Eif4ebp1 Eukaryotic translation initiation factor 4E-binding protein 1, Rattus norvegicus

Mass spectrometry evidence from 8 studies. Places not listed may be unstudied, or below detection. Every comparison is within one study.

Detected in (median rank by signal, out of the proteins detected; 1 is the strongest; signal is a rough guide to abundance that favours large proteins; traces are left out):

• submandibular gland; no. 1300 of 4700 (1 study)
• bone marrow mesenchymal stromal cells; no. 2200 of 7300 (1 study)
• PC12 cells; no. 1600 of 3600 (1 study)
• cardiomyocytes; no. 2500 of 5500 (1 study)
• right atrium; no. 2800 of 5700 (1 study)
• left atrium; no. 3000 of 5600 (1 study)
• left ventricle; no. 3000 of 5400 (1 study)
• primitive heart tube; no. 3800 of 7100 (1 study)
• right ventricle; no. 3600 of 5300 (1 study)

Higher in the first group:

• rat RCS chondrosarcoma cells; Torin1 vs untreated, Fam134a knockout: 1.5× (n=4)

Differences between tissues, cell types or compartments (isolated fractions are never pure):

• heart tissue of rats; right atrium vs right ventricle: 2.2× higher (n=3)

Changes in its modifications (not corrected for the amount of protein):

• S64 phosphorylation (Q62622): differentiated rat L6 myotubes; DNP vs untreated: 2× lower (n=4)
• S64 phosphorylation (Q62622): differentiated rat L6 myotubes; aripiprazole vs untreated: 1.9× lower (n=4)
• T36 phosphorylation (Q62622): differentiated rat L6 myotubes; thapsigargin vs untreated: 15× higher (n=4)
• T69 phosphorylation (Q62622): differentiated rat L6 myotubes; aripiprazole vs untreated: 1.5× lower (n=4)